ALB – Albumin, Felis catus

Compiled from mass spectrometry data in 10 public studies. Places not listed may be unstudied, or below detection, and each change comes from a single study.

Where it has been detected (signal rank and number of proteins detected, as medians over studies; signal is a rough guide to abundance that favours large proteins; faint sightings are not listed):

  renal cortex: #1 of 2600 (1 study)
  renal medulla: #1 of 2400 (1 study)
  blood serum: #2 of 860 (2 studies, 1 to 4)
  urine: #3 of 200 (1 study)
  heart: #5 of 530 (1 study)
  blood: #3 of 55 (1 study)
  brain: #20 of 1300 (1 study)
  connective tissue: #26 of 1800 (1 study)
  adipose tissue: #39 of 350 (1 study)
  skeletal muscle: #400 of 2100 (1 study)

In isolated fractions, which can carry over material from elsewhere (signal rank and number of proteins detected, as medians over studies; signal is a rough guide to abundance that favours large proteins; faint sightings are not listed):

  kidney, amyloid fibril extract: #18 of 390 (1 study)
  blood plasma, extracellular vesicles: #21 of 120 (1 study)